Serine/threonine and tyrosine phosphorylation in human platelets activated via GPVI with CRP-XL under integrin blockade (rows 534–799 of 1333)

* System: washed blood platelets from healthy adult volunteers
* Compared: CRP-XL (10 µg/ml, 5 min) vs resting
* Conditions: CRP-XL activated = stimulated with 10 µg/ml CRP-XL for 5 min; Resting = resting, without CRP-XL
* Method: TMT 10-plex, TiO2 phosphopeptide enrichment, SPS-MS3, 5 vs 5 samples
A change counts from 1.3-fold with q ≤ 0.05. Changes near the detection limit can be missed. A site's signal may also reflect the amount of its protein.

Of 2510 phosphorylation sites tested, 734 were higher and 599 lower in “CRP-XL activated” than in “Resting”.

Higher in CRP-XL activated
gene name,site,accession,factor,consistent replicates
ATL1,S10,Q8WXF7,2.6x,5/5
MAP4K4,S656,O95819,2.5x,5/5
IRS2,S346,Q9Y4H2,2.5x,5/5
CD2AP,S256,Q9Y5K6,2.5x,5/5
UBR4,S1760,Q5T4S7,2.5x,5/5
NEK9,S827,Q8TD19,2.5x,5/5
HDAC6,S22,Q9UBN7,2.5x,5/5
NIBAN2,S691,Q96TA1,2.5x,5/5
CRACD,S1072,Q6ZU35,2.5x,5/5
SPATA2,S253,Q9UM82,2.5x,5/5
VIPAS39,S121,Q9H9C1,2.5x,5/5
RASAL2,S954,Q9UJF2,2.5x,3/3
PRRC2A,T172,P48634,2.5x,5/5
FYB1,S28,O15117,2.5x,5/5
ARHGAP6,S366,O43182,2.5x,5/5
PTPN18,Y389,Q99952,2.5x,5/5
MTDH,S219,Q86UE4,2.5x,5/5
RAPGEF2,S1325,Q9Y4G8,2.5x,5/5
DAAM1,S1027,Q9Y4D1,2.5x,5/5
ARHGAP6,S680,O43182,2.5x,5/5
BIN2,S282,Q9UBW5,2.5x,4/5
KIAA1191,S32,Q96A73,2.5x,5/5
SAMD14,S267,Q8IZD0,2.5x,5/5
CD226,S290,Q15762,2.5x,5/5
MBP,S114,P02686,2.5x,5/5
HUWE1,S3919,Q7Z6Z7,2.5x,5/5
MFSD2B,S26,A6NFX1,2.4x,5/5
ZYX,S303,Q15942,2.4x,5/5
CYFIP1,S582,Q7L576,2.4x,5/5
BIN2,S259,Q9UBW5,2.4x,5/5
ABLIM3,S372,O94929,2.4x,5/5
ACIN1,S240,Q9UKV3,2.4x,5/5
PLCB3,S1105,Q01970,2.4x,5/5
STX5,T12,Q13190,2.4x,5/5
CD2AP,S458,Q9Y5K6,2.4x,5/5
STK3,S18,Q13188,2.4x,5/5
PDLIM1,S118,O00151,2.4x,5/5
CLINT1,S166,Q14677,2.4x,5/5
PRRC2A,S1085,P48634,2.4x,5/5
SLAIN2,T86,Q9P270,2.4x,5/5
AFTPH,T617,Q6ULP2,2.4x,5/5
TBC1D25,S140,Q3MII6,2.4x,5/5
EIF4ENIF1,S213,Q9NRA8,2.4x,5/5
OXR1,S643,Q8N573,2.4x,5/5
MTM1,S588,Q13496,2.4x,5/5
SEC22B,S137,O75396,2.4x,5/5
INPP5D,S971,Q92835,2.4x,5/5
F2RL3,S366,Q96RI0,2.4x,5/5
STAT1,S727,P42224,2.4x,5/5
ARHGEF25,S477,Q86VW2,2.3x,5/5
NEK9,T333,Q8TD19,2.3x,5/5
MAVS,S408,Q7Z434,2.3x,5/5
RALGAPA1,S734,Q6GYQ0,2.3x,5/5
ACLY,S455,P53396,2.3x,5/5
WASHC2A,S284,Q641Q2,2.3x,5/5
FRMD4B,S628,Q9Y2L6,2.3x,5/5
SPTB,S2034,P11277,2.3x,4/4
CRACD,S420,Q6ZU35,2.3x,5/5
ARHGAP18,S610,Q8N392,2.3x,5/5
SLC16A7,T471,O60669,2.3x,5/5
DOCK8,S451,Q8NF50,2.3x,5/5
CDK17,S137,Q00537,2.3x,5/5
ARHGAP6,S820,O43182,2.3x,4/5
DHX29,S71,Q7Z478,2.3x,5/5
DAB2,T221,P98082,2.2x,5/5
ADRB2,S246,P07550,2.2x,3/3
ARHGEF10,S379,O15013,2.2x,5/5
RAB6A,T54,P20340,2.2x,5/5
EIF4ENIF1,Y214,Q9NRA8,2.2x,3/3
FHOD1,S540,Q9Y613,2.2x,5/5
PTPN7,S143,P35236,2.2x,5/5
TLN1,S1898,Q9Y490,2.2x,5/5
ASAP2,S722,O43150,2.2x,5/5
BIN2,T461,Q9UBW5,2.2x,5/5
LIMD1,S316,Q9UGP4,2.2x,5/5
EIF4B,S497,P23588,2.2x,5/5
SPTBN1,S2048,Q01082,2.2x,5/5
MICAL3,S1512,Q7RTP6,2.2x,5/5
DOK3,S333,Q7L591,2.2x,5/5
DOCK10,S12,Q96BY6,2.2x,5/5
SH3GLB2,S205,Q9NR46,2.2x,5/5
CASS4,Y174,Q9NQ75,2.2x,5/5
KALRN,S1753,O60229,2.2x,5/5
LUZP1,S57,Q86V48,2.2x,5/5
PLEKHA5,S937,Q9HAU0,2.2x,5/5
ZC3HAV1,S386,Q7Z2W4,2.2x,5/5
CABLES1,T415,Q8TDN4,2.2x,5/5
SOS1,S1161,Q07889,2.2x,5/5
IQGAP2,S1356,Q13576,2.2x,5/5
TEX264,S248,Q9Y6I9,2.2x,5/5
CEP170P1,T114,Q96L14,2.2x,5/5
AKAP10,S187,O43572,2.2x,5/5
TBC1D23,S507,Q9NUY8,2.2x,5/5
AVPR1A,S253,P37288,2.2x,5/5
MYCT1,S115,Q8N699,2.2x,5/5
PDLIM7,T251,Q9NR12,2.2x,5/5
MINDY2,S94,Q8NBR6,2.2x,5/5
STON2,S342,Q8WXE9,2.1x,5/5
ARFGEF1,Y662,Q9Y6D6,2.1x,5/5
DMTN,S307,Q08495,2.1x,5/5
ITPRID2,S668,P28290,2.1x,5/5
TLN1,S423,Q9Y490,2.1x,5/5
KIAA1191,T301,Q96A73,2.1x,5/5
RUFY1,S28,Q96T51,2.1x,5/5
MAP4,S928,P27816,2.1x,5/5
MACF1,S5592,Q9UPN3,2.1x,5/5
GAPVD1,S902,Q14C86,2.1x,5/5
RAB30,S185,Q15771,2.1x,5/5
PSMF1,S153,Q92530,2.1x,5/5
ZNRF2,S19,Q8NHG8,2.1x,5/5
SH2D4A,S315,Q9H788,2.1x,5/5
PTPN6,S10,P29350,2.1x,5/5
DMXL1,S208,Q9Y485,2.1x,5/5
TJP2,T1027,Q9UDY2,2.1x,5/5
EPN1,S454,Q9Y6I3,2.1x,5/5
ARHGEF2,S886,Q92974,2.1x,5/5
CASS4,S200,Q9NQ75,2.1x,5/5
PLEC,S4385,Q15149,2.1x,4/5
PRKCD,Y334,Q05655,2.1x,5/5
SPRY2,S139,O43597,2.1x,5/5
FRY,S2579,Q5TBA9,2.1x,5/5
P2RX1,S388,P51575,2.1x,5/5
IQGAP2,S759,Q13576,2x,5/5
MYH9,S1304,P35579,2x,5/5
GMIP,T660,Q9P107,2x,5/5
DMTN,T91,Q08495,2x,5/5
CLIC1,S156,O00299,2x,5/5
SH3PXD2A,S1002,Q5TCZ1,2x,5/5
KANK2,S540,Q63ZY3,2x,5/5
LIMA1,S371,Q9UHB6,2x,5/5
SSH1,S581,Q8WYL5,2x,5/5
TUBB1,Y55,Q9H4B7,2x,5/5
DOCK2,S1718,Q92608,2x,5/5

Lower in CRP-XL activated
gene,residue,accession,factor,consistent replicates
SAMD14,S147,Q8IZD0,1.5x,5/5
CTTN,S405,Q14247,1.5x,5/5
KLC4,T612,Q9NSK0,1.5x,5/5
SSH2,S487,Q76I76,1.5x,5/5
LIPE,S855,Q05469,1.5x,5/5
SPECC1,S54,Q5M775,1.5x,5/5
CANX,S554,P27824,1.5x,5/5
PRKCQ,T538,Q04759,1.5x,4/5
PDE2A,S912,O00408,1.5x,4/5
EML3,T881,Q32P44,1.5x,5/5
ARHGAP5,S1218,Q13017,1.5x,5/5
TOM1L2,T456,Q6ZVM7,1.5x,5/5
LSM14A,S216,Q8ND56,1.5x,5/5
ARHGAP6,S667,O43182,1.5x,5/5
ADCY6,T614,O43306,1.5x,5/5
PPP1R9A,S338,Q9ULJ8,1.5x,4/5
SPP2,S170,Q13103,1.5x,5/5
GYPA,S139,P02724,1.5x,5/5
SCRIB,T1545,Q14160,1.5x,5/5
ARHGEF12,S1389,Q9NZN5,1.5x,5/5
LRRC47,Y509,Q8N1G4,1.5x,5/5
TPMT,Y13,P51580,1.5x,5/5
ASAP1,S1027,Q9ULH1,1.5x,5/5
FKBP15,S1162,Q5T1M5,1.5x,5/5
LRRFIP2,S324,Q9Y608,1.5x,5/5
SARG,S462,Q9BW04,1.5x,5/5
FGD3,S128,Q5JSP0,1.5x,5/5
EIF5B,S214,O60841,1.5x,5/5
MYH9,S1943,P35579,1.5x,5/5
BMP2K,S947,Q9NSY1,1.5x,5/5
PATL1,S177,Q86TB9,1.5x,5/5
LARP1B,S369,Q659C4,1.5x,5/5
RABGAP1,S42,Q9Y3P9,1.5x,5/5
SLC9A1,S693,P19634,1.5x,5/5
ABCF1,T108,Q8NE71,1.5x,5/5
ARHGAP6,S786,O43182,1.5x,4/5
PITPNM2,S834,Q9BZ72,1.5x,5/5
PLEK,T331,P08567,1.5x,5/5
TJP2,S1159,Q9UDY2,1.5x,5/5
TOM1L1,S323,O75674,1.5x,5/5
DBN1,S142,Q16643,1.5x,5/5
AKAP13,S1645,Q12802,1.5x,5/5
WDR44,S342,Q5JSH3,1.5x,5/5
MAP1A,S1152,P78559,1.5x,5/5
LRRC47,T522,Q8N1G4,1.5x,5/5
GPSM3,S35,Q9Y4H4,1.5x,5/5
TJP2,S398,Q9UDY2,1.5x,4/4
MINK1,S777,Q8N4C8,1.5x,4/5
SMIM1,S27,B2RUZ4,1.5x,5/5
CLASP2,S370,O75122,1.5x,5/5
EDC4,S729,Q6P2E9,1.5x,5/5
STUB1,S19,Q9UNE7,1.5x,5/5
EIF4G2,T508,P78344,1.5x,5/5
CLASP2,S596,O75122,1.5x,5/5
FYB1,S457,O15117,1.5x,5/5
DNM3,S769,Q9UQ16,1.5x,5/5
PEAR1,S795,Q5VY43,1.5x,5/5
UTP20,T2078,O75691,1.5x,5/5
BLTP3A,S1106,Q6BDS2,1.5x,5/5
STRIP2,S318,Q9ULQ0,1.5x,5/5
SEMA4D,S857,Q92854,1.5x,5/5
TRAFD1,S326,O14545,1.5x,5/5
ARHGAP9,S475,Q9BRR9,1.5x,5/5
SPTBN1,S2164,Q01082,1.5x,5/5
SLC39A3,S131,Q9BRY0,1.5x,5/5
OSBPL8,S314,Q9BZF1,1.5x,5/5
EIF3C,S39,Q99613,1.5x,5/5
TLN2,T1843,Q9Y4G6,1.5x,5/5
STRN,S245,O43815,1.5x,5/5
PIK3R6,S401,Q5UE93,1.5x,5/5
PKN1,S916,Q16512,1.5x,4/5
CTTN,T401,Q14247,1.5x,5/5
EPN1,S419,Q9Y6I3,1.5x,5/5
SESN1,S313,Q9Y6P5,1.5x,5/5
MRE11,S649,P49959,1.5x,5/5
ATG9A,S828,Q7Z3C6,1.5x,5/5
SLC45A4,T347,Q5BKX6,1.5x,5/5
NBEAL2,T1886,Q6ZNJ1,1.5x,5/5
WDR7,S935,Q9Y4E6,1.5x,5/5
RPLP1,S104,P05386,1.5x,5/5
IRS2,S1176,Q9Y4H2,1.4x,5/5
PPP1R12A,S871,O14974,1.4x,5/5
DMXL1,S436,Q9Y485,1.4x,5/5
IPO5,S827,O00410,1.4x,5/5
RETREG2,T334,Q8NC44,1.4x,5/5
CEP170,S497,Q5SW79,1.4x,5/5
CRACD,S1017,Q6ZU35,1.4x,5/5
CMIP,S377,Q8IY22,1.4x,5/5
CEP131,S87,Q9UPN4,1.4x,5/5
na,S130,na,1.4x,5/5
LAT,S40,O43561,1.4x,5/5
MYO18A,S2020,Q92614,1.4x,5/5
CEP170,S1239,Q5SW79,1.4x,5/5
MICAL1,S887,Q8TDZ2,1.4x,5/5
NEXN,S365,Q0ZGT2,1.4x,5/5
UTRN,S1555,P46939,1.4x,5/5
GAS2L1,S436,Q99501,1.4x,5/5
TACC3,S175,Q9Y6A5,1.4x,4/4
COASY,S178,Q13057,1.4x,5/5
PLA2G4A,S437,P47712,1.4x,5/5
USP47,S832,Q96K76,1.4x,5/5
PROSER2,S179,Q86WR7,1.4x,5/5
CAVIN2,S218,O95810,1.4x,5/5
PHKB,S700,Q93100,1.4x,5/5
PRKCB,T642,P05771,1.4x,5/5
MRE11,S641,P49959,1.4x,5/5
TACC3,S177,Q9Y6A5,1.4x,5/5
LARP1,T624,Q6PKG0,1.4x,5/5
EIF4ENIF1,S951,Q9NRA8,1.4x,5/5
WDR44,T158,Q5JSH3,1.4x,5/5
SYNRG,S935,Q9UMZ2,1.4x,5/5
AAK1,S682,Q2M2I8,1.4x,4/4
MAP1A,S896,P78559,1.4x,5/5
F5,S1533,P12259,1.4x,5/5
ITPRID2,S1174,P28290,1.4x,5/5
NEXN,T158,Q0ZGT2,1.4x,5/5
BSG,S362,P35613,1.4x,5/5
ADCY3,S580,O60266,1.4x,5/5
TSC2,S1385,P49815,1.4x,5/5
PITPNM2,S367,Q9BZ72,1.4x,5/5
ARAP1,S229,Q96P48,1.4x,5/5
LAT2,S44,Q9GZY6,1.4x,5/5
RRBP1,S959,Q9P2E9,1.4x,5/5
IGF2BP2,S162,Q9Y6M1,1.4x,5/5
PPP1R7,S27,Q15435,1.4x,5/5
ARID3B,S560,Q8IVW6,1.4x,5/5
TRPC6,S815,Q9Y210,1.4x,5/5
SQSTM1,T269,Q13501,1.4x,5/5
GP1BA,S629,P07359,1.4x,4/5
KALRN,S1817,O60229,1.4x,5/5
COPA,S402,P53621,1.4x,5/5
WDR44,T160,Q5JSH3,1.4x,5/5
CDS2,S35,O95674,1.4x,5/5